Sus scrofa IGHG5-1 – IgG heavy chian constant region

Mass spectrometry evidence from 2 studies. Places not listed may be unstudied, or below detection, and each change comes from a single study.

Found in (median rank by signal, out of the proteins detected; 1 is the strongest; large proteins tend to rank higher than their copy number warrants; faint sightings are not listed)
vocal fold  rank 1100 of 1600 (1 study)

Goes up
backfat of Ningxiang barrow pigs | 240 days vs 60 days of age | 2.3-fold (n=3)
backfat of Ningxiang barrow pigs | 360 days vs 60 days of age | 2.8-fold (n=3)